Protein arginine N-methyltransferase 9 isoform 1 (PRMT9) in Sus scrofa

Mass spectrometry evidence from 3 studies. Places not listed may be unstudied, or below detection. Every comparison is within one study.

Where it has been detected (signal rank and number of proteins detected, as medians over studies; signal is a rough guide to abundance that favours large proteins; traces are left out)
• lung: #2000 of 6100 (1 study)
• pituitary gland: #2200 of 6400 (1 study)
• pancreatic ductal organoids: #5000 of 8300 (1 study)